Title: TG 15:0_14:0_16:0

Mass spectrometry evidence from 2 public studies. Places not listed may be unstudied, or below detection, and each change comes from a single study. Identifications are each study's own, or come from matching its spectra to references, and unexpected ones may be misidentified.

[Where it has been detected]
  dorsolateral prefrontal cortex (Homo sapiens); 1 study
  bone marrow-derived macrophages (Mus musculus); 1 study

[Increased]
  bone marrow-derived macrophages from mice | LPS plus IFNγ vs untreated | 4.2-fold (n=4)